== At2g23390 (Uncharacterized protein) in Arabidopsis thaliana ==

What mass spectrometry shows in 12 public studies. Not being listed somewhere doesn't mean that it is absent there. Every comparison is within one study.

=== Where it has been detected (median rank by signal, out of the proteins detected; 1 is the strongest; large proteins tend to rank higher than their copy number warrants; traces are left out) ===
• leaf: #2000 of 3700 (2 studies, 1900 to 2000)
• seedling: #2700 of 6100 (5 studies, 2200 to 4000)
• shoot: #2500 of 3700 (1 study)
• whole plant: #3500 of 5600 (4 studies, 2800 to 5300)

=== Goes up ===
• 24 h white light vs 0 h (etiolated) — whole seedlings of Arabidopsis thaliana Col-0 grown 3 days in the dark — 2.9-fold (n=3)
• 48 h white light vs 0 h (etiolated) — whole seedlings of Arabidopsis thaliana Col-0 grown 3 days in the dark — 5.8-fold (n=3)
• 72 h white light vs 0 h (etiolated) — whole seedlings of Arabidopsis thaliana Col-0 grown 3 days in the dark — 10-fold (n=3)
• 96 h white light vs 0 h (etiolated) — whole seedlings of Arabidopsis thaliana Col-0 grown 3 days in the dark — 15-fold (n=3)

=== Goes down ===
• nitrogen starvation vs control with nitrogen — Arabidopsis thaliana Col-0 plants — 1.9-fold (n=4)
• nitrogen starvation vs control with nitrogen, in atg5 knockout — Arabidopsis thaliana plants — 3.1-fold (n=4)